# Whole-cell proteome of human low-grade serous ovarian carcinoma cell lines (1 to 341 of 5467)

Low-grade serous ovarian carcinoma is a less common, slower-growing form of epithelial ovarian cancer than the high-grade serous type. It often carries mutations that activate the MAPK pathway, such as in KRAS, BRAF or NRAS, and responds poorly to standard chemotherapy, which has made MEK inhibitors a focus of study. Seven patient-derived cell lines of this tumour type were cultured separately, lysed whole and profiled with isobaric-tag proteomics. This list pools all seven lines.

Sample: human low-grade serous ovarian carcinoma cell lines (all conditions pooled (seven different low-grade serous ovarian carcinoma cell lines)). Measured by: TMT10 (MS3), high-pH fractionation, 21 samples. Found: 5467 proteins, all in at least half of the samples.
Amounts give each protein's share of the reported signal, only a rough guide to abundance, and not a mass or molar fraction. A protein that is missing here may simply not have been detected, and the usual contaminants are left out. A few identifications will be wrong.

Symbol	Name	Share (%)
AHNAK	Neuroblast differentiation-associated protein AHNAK	2.4
PLEC	Plectin	1.3
ACTG1	Actin, cytoplasmic 2	1.2
FLNA	Filamin-A	0.99
MYH9	Myosin-9	0.95
KRT8	Keratin, type II cytoskeletal 8	0.88
ANXA2	Annexin A2	0.87
GAPDH	Glyceraldehyde-3-phosphate dehydrogenase	0.81
FLNB	Filamin-B	0.77
HSPD1	60 kDa heat shock protein, mitochondrial	0.76
PKM	Pyruvate kinase PKM	0.69
ENO1	Alpha-enolase	0.66
ACTN4	Alpha-actinin-4	0.61
H4C1	Histone H4	0.61
TUBB	Tubulin beta chain	0.6
HSPA8	Heat shock cognate 71 kDa protein	0.57
EEF2	Elongation factor 2	0.54
KRT18	Keratin, type I cytoskeletal 18	0.54
EEF1A1	Elongation factor 1-alpha 1	0.54
TUBA1A	Tubulin alpha-1A chain	0.49
KRT7	Keratin, type II cytoskeletal 7	0.49
HSP90AB1	Heat shock protein HSP 90-beta	0.48
CFL1	Cofilin-1	0.44
HSPA5	Endoplasmic reticulum chaperone BiP	0.41
H2BC17	Histone H2B type 1-O	0.41
TGM2	Protein-glutamine gamma-glutamyltransferase 2	0.41
EZR	Ezrin	0.41
NPM1	Nucleophosmin	0.4
VIM	Vimentin	0.4
PGK1	Phosphoglycerate kinase 1	0.39
LMNA	Prelamin-A/C	0.39
HSP90B1	Endoplasmin	0.39
SPTAN1	Spectrin alpha chain, non-erythrocytic 1	0.39
KRT19	Keratin, type I cytoskeletal 19	0.38
PDIA3	Protein disulfide-isomerase A3	0.38
HSP90AA1	Heat shock protein HSP 90-alpha	0.37
P4HB	Protein disulfide-isomerase	0.37
NCL	Nucleolin	0.36
HSPA9	Stress-70 protein, mitochondrial	0.35
VCL	Vinculin	0.35
ANXA1	Annexin A1	0.35
PFN1	Profilin-1	0.33
TKT	Transketolase	0.32
MDH2	Malate dehydrogenase, mitochondrial	0.3
PRDX5	Peroxiredoxin-5, mitochondrial	0.3
RPL4	Large ribosomal subunit protein uL4	0.29
SPTBN1	Spectrin beta chain, non-erythrocytic 1	0.28
TPI1	Triosephosphate isomerase	0.28
HNRNPU	Heterogeneous nuclear ribonucleoprotein U	0.28
MYOF	Myoferlin	0.27
TLN1	Talin-1	0.27
HMGB1	High mobility group protein B1	0.27
CAP1	Adenylyl cyclase-associated protein 1	0.26
IQGAP1	Ras GTPase-activating-like protein IQGAP1	0.26
ALDOA	Fructose-bisphosphate aldolase A	0.26
VDAC1	Non-selective voltage-gated ion channel VDAC1	0.26
ATP5F1A	ATP synthase F(1) complex subunit alpha, mitochondrial	0.25
HNRNPA2B1	Heterogeneous nuclear ribonucleoproteins A2/B1	0.24
HNRNPC	Heterogeneous nuclear ribonucleoproteins C1/C2	0.24
H3C1	Histone H3.1	0.24
HSPE1	10 kDa heat shock protein, mitochondrial	0.23
ATP5F1B	ATP synthase F(1) complex subunit beta, mitochondrial	0.23
RPL7A	Large ribosomal subunit protein eL8	0.21
HNRNPK	Heterogeneous nuclear ribonucleoprotein K	0.21
RPS3A	Small ribosomal subunit protein eS1	0.21
STIP1	Stress-induced-phosphoprotein 1	0.21
HADHA	Trifunctional enzyme subunit alpha, mitochondrial	0.21
RPS4X	Small ribosomal subunit protein eS4, X isoform	0.21
RPL6	Large ribosomal subunit protein eL6	0.2
CALR	Calreticulin	0.2
PDIA4	Protein disulfide-isomerase A4	0.2
YWHAZ	14-3-3 protein zeta/delta	0.2
LDHA	L-lactate dehydrogenase A chain	0.2
AHNAK2	Protein AHNAK2	0.19
PSAP	Prosaposin	0.19
TAGLN2	Transgelin-2	0.19
PPIB	Peptidyl-prolyl cis-trans isomerase B	0.19
NME2	Nucleoside diphosphate kinase B	0.18
VCP	Transitional endoplasmic reticulum ATPase	0.18
TPM1	Tropomyosin alpha-1 chain	0.18
ILF3	Interleukin enhancer-binding factor 3	0.18
RPS2	Small ribosomal subunit protein uS5	0.17
ANXA3	Annexin A3	0.17
DYNC1H1	Cytoplasmic dynein 1 heavy chain 1	0.17
RPL3	Large ribosomal subunit protein uL3	0.17
RPS19	Small ribosomal subunit protein eS19	0.17
RPS11	Small ribosomal subunit protein uS17	0.17
HNRNPA1	Heterogeneous nuclear ribonucleoprotein A1	0.17
HNRNPM	Heterogeneous nuclear ribonucleoprotein M	0.17
XRCC6	X-ray repair cross-complementing protein 6	0.17
RPS3	Small ribosomal subunit protein uS3	0.17
RPL14	Large ribosomal subunit protein eL14	0.16
CTNNA1	Catenin alpha-1	0.16
PABPC1	Polyadenylate-binding protein 1	0.16
VDAC2	Non-selective voltage-gated ion channel VDAC2	0.16
XRCC5	X-ray repair cross-complementing protein 5	0.15
ALDH1A3	Retinaldehyde dehydrogenase 3	0.15
MAP4	Microtubule-associated protein 4	0.15
DSP	Desmoplakin	0.15
CLTC	Clathrin heavy chain 1	0.15
H1-5	Histone H1.5	0.15
EEF1D	Elongation factor 1-delta	0.15
CANX	Calnexin	0.15
HSPA4	Heat shock 70 kDa protein 4	0.15
EPRS1	Bifunctional glutamate/proline--tRNA ligase	0.14
SOD2	Superoxide dismutase [Mn], mitochondrial	0.14
CLIC1	Chloride intracellular channel protein 1	0.14
PPL	Periplakin	0.14
ACTN1	Alpha-actinin-1	0.14
MSN	Moesin	0.14
NONO	Non-POU domain-containing octamer-binding protein	0.14
PCBP1	Poly(rC)-binding protein 1	0.14
TALDO1	Transaldolase	0.14
UBA1	Ubiquitin-like modifier-activating enzyme 1	0.14
RPL8	Large ribosomal subunit protein uL2	0.14
IMMT	MICOS complex subunit MIC60	0.14
PRDX2	Peroxiredoxin-2	0.14
SFPQ	Splicing factor, proline- and glutamine-rich	0.14
S100A11	Protein S100-A11	0.14
ITGB1	Integrin beta-1	0.14
H2AX	Histone H2AX	0.14
PA2G4	Proliferation-associated protein 2G4	0.13
SLC25A5	ADP/ATP translocase 2	0.13
S100A10	Protein S100-A10	0.13
S100A6	Protein S100-A6	0.13
WDR1	WD repeat-containing protein 1	0.13
CCT5	T-complex protein 1 subunit epsilon	0.13
RPL5	Large ribosomal subunit protein uL18	0.13
CCT8	T-complex protein 1 subunit theta	0.13
H1-3	Histone H1.3	0.13
SYNCRIP	Heterogeneous nuclear ribonucleoprotein Q	0.13
HNRNPDL	Heterogeneous nuclear ribonucleoprotein D-like	0.13
PARP1	Poly [ADP-ribose] polymerase 1	0.13
TUFM	Elongation factor Tu, mitochondrial	0.13
PDIA6	Protein disulfide-isomerase A6	0.13
ATP1A1	Sodium/potassium-transporting ATPase subunit alpha-1	0.12
LRPPRC	Leucine-rich PPR motif-containing protein, mitochondrial	0.12
HNRNPL	Heterogeneous nuclear ribonucleoprotein L	0.12
LDHB	L-lactate dehydrogenase B chain	0.12
CCT7	T-complex protein 1 subunit eta	0.12
PPA1	Inorganic pyrophosphatase	0.12
HSPA1B	Heat shock 70 kDa protein 1B	0.12
CCT2	T-complex protein 1 subunit beta	0.12
PLS3	Plastin-3	0.12
RRBP1	Ribosome-binding protein 1	0.12
HSPB1	Heat shock protein beta-1	0.12
EEF1B2	Elongation factor 1-beta	0.12
EIF4A1	Eukaryotic initiation factor 4A-I	0.12
SSB	Lupus La protein	0.12
AARS1	Alanine--tRNA ligase, cytoplasmic	0.12
MACROH2A1	Core histone macro-H2A.1	0.11
H2AC4	Histone H2A type 1-B/E	0.11
HNRNPD	Heterogeneous nuclear ribonucleoprotein D0	0.11
FLNC	Filamin-C	0.11
CNN2	Calponin-2	0.11
RAN	GTP-binding nuclear protein Ran	0.11
PRKDC	DNA-dependent protein kinase catalytic subunit	0.11
CCT6A	T-complex protein 1 subunit zeta	0.11
MYL6	Myosin light polypeptide 6	0.11
MATR3	Matrin-3	0.11
DLD	Dihydrolipoyl dehydrogenase, mitochondrial	0.11
ACTC1	Actin, alpha cardiac muscle 1	0.11
RPL10A	Large ribosomal subunit protein uL1	0.11
LIMA1	LIM domain and actin-binding protein 1	0.11
PTBP1	Polypyrimidine tract-binding protein 1	0.1
HYOU1	Hypoxia up-regulated protein 1	0.1
EIF5A	Eukaryotic translation initiation factor 5A-1	0.1
HADHB	Trifunctional enzyme subunit beta, mitochondrial	0.1
TPM4	Tropomyosin alpha-4 chain	0.1
GARS1	Glycine--tRNA ligase	0.1
RPS13	Small ribosomal subunit protein uS15	0.1
FKBP4	Peptidyl-prolyl cis-trans isomerase FKBP4	0.1
RPLP0	Large ribosomal subunit protein uL10	0.1
EIF4G1	Eukaryotic translation initiation factor 4 gamma 1	0.1
TMSB4X	Thymosin beta-4	0.1
CORO1C	Coronin-1C	0.1
RPL32	Large ribosomal subunit protein eL32	0.1
GDI2	Rab GDP dissociation inhibitor beta	0.1
CCT4	T-complex protein 1 subunit delta	0.1
LRRC59	Leucine-rich repeat-containing protein 59	0.099
CTSB	Cathepsin B	0.099
RPL7	Large ribosomal subunit protein uL30	0.099
RPL10	Large ribosomal subunit protein uL16	0.099
RHOC	Rho-related GTP-binding protein RhoC	0.098
LMNB2	Lamin-B2	0.097
LGALS3	Galectin-3	0.096
EEF1G	Elongation factor 1-gamma	0.096
KTN1	Kinectin	0.096
RPL13A	Large ribosomal subunit protein uL13	0.096
ERP29	Endoplasmic reticulum resident protein 29	0.095
GOT2	Aspartate aminotransferase, mitochondrial	0.095
OLA1	Obg-like ATPase 1	0.095
MDH1	Malate dehydrogenase, cytoplasmic	0.095
MAP1B	Microtubule-associated protein 1B	0.095
LMNB1	Lamin-B1	0.095
PSME1	Proteasome activator complex subunit 1	0.094
RPS17	Small ribosomal subunit protein eS17	0.094
CCT3	T-complex protein 1 subunit gamma	0.094
RPL19	Large ribosomal subunit protein eL19	0.094
RPS7	Small ribosomal subunit protein eS7	0.094
PGAM1	Phosphoglycerate mutase 1	0.094
LONP1	Lon protease homolog, mitochondrial	0.094
RPS6	Small ribosomal subunit protein eS6	0.093
RPL13	Large ribosomal subunit protein eL13	0.093
KHDRBS1	KH domain-containing, RNA-binding, signal transduction-associated protein 1	0.092
IDH2	Isocitrate dehydrogenase [NADP], mitochondrial	0.092
PARK7	Parkinson disease protein 7	0.092
DDX5	Probable ATP-dependent RNA helicase DDX5	0.092
MTHFD1	C-1-tetrahydrofolate synthase, cytoplasmic	0.092
ATP2A2	Sarcoplasmic/endoplasmic reticulum calcium ATPase 2	0.092
RPS8	Small ribosomal subunit protein eS8	0.092
CTNND1	Catenin delta-1	0.092
PLIN3	Perilipin-3	0.091
RPS23	Small ribosomal subunit protein uS12	0.091
HNRNPA3	Heterogeneous nuclear ribonucleoprotein A3	0.091
RPL24	Large ribosomal subunit protein eL24	0.091
CKAP4	Cytoskeleton-associated protein 4	0.091
LGALS1	Galectin-1	0.09
MYH10	Myosin-10	0.09
RPN1	Dolichyl-diphosphooligosaccharide--protein glycosyltransferase subunit 1	0.09
KHSRP	Far upstream element-binding protein 2	0.09
ACADVL	Very long-chain specific acyl-CoA dehydrogenase, mitochondrial	0.09
WARS1	Tryptophan--tRNA ligase, cytoplasmic	0.09
MVP	Major vault protein	0.09
SET	Protein SET	0.09
RPL29	Large ribosomal subunit protein eL29	0.09
TES	Testin	0.089
FH	Fumarate hydratase, mitochondrial	0.089
SEPTIN9	Septin-9	0.089
YARS1	Tyrosine--tRNA ligase, cytoplasmic	0.089
RPS16	Small ribosomal subunit protein uS9	0.089
RPL18A	Large ribosomal subunit protein eL20	0.088
HDLBP	Vigilin	0.088
PDCD6IP	Programmed cell death 6-interacting protein	0.088
PRKCSH	Glucosidase 2 subunit beta	0.088
PHGDH	D-3-phosphoglycerate dehydrogenase	0.088
OCIAD2	OCIA domain-containing protein 2	0.088
GLUD1	Glutamate dehydrogenase 1, mitochondrial	0.087
PSAT1	Phosphoserine aminotransferase	0.087
ATP5PO	ATP synthase peripheral stalk subunit OSCP, mitochondrial	0.087
SEPTIN7	Septin-7	0.086
RPL18	Large ribosomal subunit protein eL18	0.086
EHD1	EH domain-containing protein 1	0.085
NAMPT	Nicotinamide phosphoribosyltransferase	0.085
SCP2	Sterol carrier protein 2	0.085
TRIM28	Transcription intermediary factor 1-beta	0.085
HNRNPH1	Heterogeneous nuclear ribonucleoprotein H	0.085
GSTO1	Glutathione S-transferase omega-1	0.085
PHB2	Prohibitin-2	0.084
RPL17	Large ribosomal subunit protein uL22	0.084
DSTN	Destrin	0.084
YWHAE	14-3-3 protein epsilon	0.083
ACLY	ATP-citrate synthase	0.083
CAVIN1	Caveolae-associated protein 1	0.083
AHCY	Adenosylhomocysteinase	0.083
RPL27A	Large ribosomal subunit protein uL15	0.083
NNT	NAD(P) transhydrogenase, mitochondrial	0.082
SHMT2	Serine hydroxymethyltransferase, mitochondrial	0.082
NIBAN2	Protein Niban 2	0.082
ATIC	Bifunctional purine biosynthesis protein ATIC	0.082
TCP1	T-complex protein 1 subunit alpha	0.082
PFKP	ATP-dependent 6-phosphofructokinase, platelet type	0.082
RBMX	RNA-binding motif protein, X chromosome	0.081
RPL12	Large ribosomal subunit protein uL11	0.08
RPL23A	Large ribosomal subunit protein uL23	0.08
SQOR	Sulfide:quinone oxidoreductase, mitochondrial	0.08
DDX21	Nucleolar RNA helicase 2	0.079
RPL28	Large ribosomal subunit protein eL28	0.079
AKR1B1	Aldo-keto reductase family 1 member B1	0.079
ETFB	Electron transfer flavoprotein subunit beta	0.079
FHL2	Four and a half LIM domains protein 2	0.078
HP1BP3	Heterochromatin protein 1-binding protein 3	0.078
VAT1	Synaptic vesicle membrane protein VAT-1 homolog	0.078
COTL1	Coactosin-like protein	0.078
H2BC14	Histone H2B type 1-M	0.078
CALD1	Caldesmon	0.078
RPL35A	Large ribosomal subunit protein eL33	0.077
ANXA11	Annexin A11	0.077
ST13	Hsc70-interacting protein	0.077
DECR1	2,4-dienoyl-CoA reductase [(3E)-enoyl-CoA-producing], mitochondrial	0.077
LASP1	LIM and SH3 domain protein 1	0.077
MAPRE1	Microtubule-associated protein RP/EB family member 1	0.077
TUBB3	Tubulin beta-3 chain	0.076
PDLIM1	PDZ and LIM domain protein 1	0.076
DPYSL3	Dihydropyrimidinase-related protein 3	0.076
GANAB	Neutral alpha-glucosidase AB	0.076
EPS8L2	Epidermal growth factor receptor kinase substrate 8-like protein 2	0.075
TUBA4A	Tubulin alpha-4A chain	0.075
RAC1	Ras-related C3 botulinum toxin substrate 1	0.075
SERPINH1	Serpin H1	0.075
HNRNPUL2	Heterogeneous nuclear ribonucleoprotein U-like protein 2	0.075
PEBP1	Phosphatidylethanolamine-binding protein 1	0.074
RPL27	Large ribosomal subunit protein eL27	0.074
HSPH1	Heat shock protein 105 kDa	0.074
IGF2BP3	Insulin-like growth factor 2 mRNA-binding protein 3	0.074
RACK1	Small ribosomal subunit protein RACK1	0.073
ACO2	Aconitate hydratase, mitochondrial	0.073
RPS18	Small ribosomal subunit protein uS13	0.073
FASN	Fatty acid synthase	0.073
YWHAG	14-3-3 protein gamma	0.073
RPL9	Large ribosomal subunit protein uL6	0.073
SND1	Staphylococcal nuclease domain-containing protein 1	0.072
RPL15	Large ribosomal subunit protein eL15	0.072
RPL34	Large ribosomal subunit protein eL34	0.072
PCNA	Proliferating cell nuclear antigen	0.072
RPL23	Large ribosomal subunit protein uL14	0.072
ECHS1	Enoyl-CoA hydratase, mitochondrial	0.072
SUCLG1	Succinate--CoA ligase [ADP/GDP-forming] subunit alpha, mitochondrial	0.071
CTTN	Src substrate cortactin	0.071
TCOF1	Treacle protein	0.071
DHX9	ATP-dependent RNA helicase A	0.071
RSL1D1	Ribosomal L1 domain-containing protein 1	0.071
NPC2	NPC intracellular cholesterol transporter 2	0.071
RPS12	Small ribosomal subunit protein eS12	0.07
RPL21	Large ribosomal subunit protein eL21	0.07
HNRNPAB	Heterogeneous nuclear ribonucleoprotein A/B	0.07
FSCN1	Fascin	0.07
NUMA1	Nuclear mitotic apparatus protein 1	0.069
VDAC3	Non-selective voltage-gated ion channel VDAC3	0.069
ZYX	Zyxin	0.069
RARS1	Arginine--tRNA ligase, cytoplasmic	0.069
TPT1	Translationally-controlled tumor protein	0.069
ANP32A	Acidic leucine-rich nuclear phosphoprotein 32 family member A	0.068
ETFA	Electron transfer flavoprotein subunit alpha, mitochondrial	0.068
TAGLN	Transgelin	0.068
G3BP1	Ras GTPase-activating protein-binding protein 1	0.068
GPI	Glucose-6-phosphate isomerase	0.068
COX5A	Cytochrome c oxidase subunit 5A, mitochondrial	0.068
SUCLG2	Succinate--CoA ligase [GDP-forming] subunit beta, mitochondrial	0.068
COPA	Coatomer subunit alpha	0.068
ADH5	Alcohol dehydrogenase class-3	0.067
SVIL	Supervillin	0.067
DLST	Dihydrolipoyllysine-residue succinyltransferase component of 2-oxoglutarate dehydrogenase complex, mitochondrial	0.067
TUBB4B	Tubulin beta-4B chain	0.067
SERBP1	SERPINE1 mRNA-binding protein 1	0.066
MT2A	Metallothionein-2	0.066
RPSA	Small ribosomal subunit protein uS2	0.066
RAB7A	Ras-related protein Rab-7a	0.066
RPL35	Large ribosomal subunit protein uL29	0.066
GSPT1	Eukaryotic peptide chain release factor GTP-binding subunit ERF3A	0.066
YBX1	Y-box-binding protein 1	0.065

The most abundant proteins are large cytoskeletal and scaffold proteins (AHNAK, plectin, filamins, non-muscle myosin-9), together with glycolytic enzymes and chaperones. The simple-epithelial keratins KRT8, KRT18, KRT7 and KRT19 rank high, as expected for carcinoma cells of Müllerian epithelial origin. Vimentin and transglutaminase 2 are also prominent. Values are each protein's share of the total measured intensity, not absolute amounts. The 21 replicates are three separate cultures of each of seven cell lines.